## Proteins from human HepG2 cell extracts captured by an H3K4me3 histone peptide photoaffinity probe versus an unmodified H3K4 probe

Histone H3 lysine 4 trimethylation (H3K4me3) marks the promoters of actively transcribed genes and is recognised by reader proteins carrying PHD fingers, chromodomains and similar modules. Here, gold-nanoparticle probes displaying many copies of an H3K4me3 peptide, or of the same peptide with an unmodified lysine 4, plus a benzophenone photo-crosslinker, were incubated with extracts of the human liver cancer cell line HepG2. The extracts were then UV-irradiated to covalently trap binders, washed stringently and digested on the beads for mass spectrometry. This comparison served to test the method on a mark whose readers are already well known.

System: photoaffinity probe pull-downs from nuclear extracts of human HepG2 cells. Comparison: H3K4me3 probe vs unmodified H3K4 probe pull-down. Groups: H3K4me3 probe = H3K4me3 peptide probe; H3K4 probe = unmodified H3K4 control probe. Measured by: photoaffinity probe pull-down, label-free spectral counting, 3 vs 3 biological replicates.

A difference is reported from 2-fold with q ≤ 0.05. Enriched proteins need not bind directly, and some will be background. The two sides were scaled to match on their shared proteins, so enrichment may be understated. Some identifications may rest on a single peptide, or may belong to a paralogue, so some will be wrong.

Of 853 proteins compared, 6 were enriched.

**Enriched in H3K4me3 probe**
Gene	Protein name	Fold change	Replicates agreeing
TAF6	Transcription initiation factor TFIID subunit 6	12-fold	3/3
DIDO1	Death-inducer obliterator 1	11-fold	3/3
ZC3H4	Zinc finger CCCH domain-containing protein 4	6-fold	3/3
TAF2	Transcription initiation factor TFIID subunit 2	5.4-fold	3/3
TCOF1	Treacle protein	2.6-fold	3/3
CHD1	Chromodomain-helicase-DNA-binding protein 1	2.4-fold	3/3

The enriched proteins include well-characterised H3K4me3 readers: CHD1, which binds the mark through its tandem chromodomains, and DIDO1, which binds it through its PHD finger. The TFIID subunits TAF6 and TAF2 were also enriched. TFIID is recruited to H3K4me3 through the PHD finger of its TAF3 subunit, so the TAF6 and TAF2 signals likely reflect capture of the whole complex rather than direct contact. Any protein here may have been captured indirectly as part of a larger complex.